**Proteins co-immunoprecipitated with HA-tagged RNase H2A in procyclic Trypanosoma brucei**

Ribonuclease H2 is a three-subunit enzyme (RH2A, RH2B, RH2C) that removes RNA from RNA-DNA hybrids and single ribonucleotides in DNA, which helps protect genome integrity. Procyclic trypanosomes carrying an HA tag on the catalytic subunit RH2A were subjected to anti-HA immunoprecipitation. Untagged wild-type cells processed in the same way were the control.

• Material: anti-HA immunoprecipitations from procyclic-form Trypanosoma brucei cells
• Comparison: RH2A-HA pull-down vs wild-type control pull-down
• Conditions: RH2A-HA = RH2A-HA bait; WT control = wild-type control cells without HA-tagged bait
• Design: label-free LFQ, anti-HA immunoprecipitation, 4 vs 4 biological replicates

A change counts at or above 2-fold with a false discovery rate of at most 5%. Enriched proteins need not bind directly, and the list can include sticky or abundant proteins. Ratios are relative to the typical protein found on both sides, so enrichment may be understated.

Of 1499 proteins compared, 5 were enriched.

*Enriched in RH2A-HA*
hypothetical protein, conserved (Tb427.01.4220): 2900x, 4/4 agree, q=6e-07; unspecified product (Tb427.08.1920): 2000x, 4/4 agree, q=6e-07; ribonuclease H, putative (Tb427.10.5070): 790x, 4/4 agree, q=2e-06; glutamine amidotransferase, putative (Tb427.07.2100): 2.2x, 4/4 agree, q=0.02.

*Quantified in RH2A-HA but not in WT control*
Histone-lysine N-methyltransferase, H3 lysine-76 specific (Tb427.01.570): 4/4 replicates.

The bait (ribonuclease H, Tb427.10.5070) and the conserved hypothetical protein Tb427.01.4220, the B subunit, are enriched by more than two orders of magnitude. The H3K76 methyltransferase DOT1B was detected only in the tagged purifications, which supports a link between RNase H2 and this histone methyltransferase.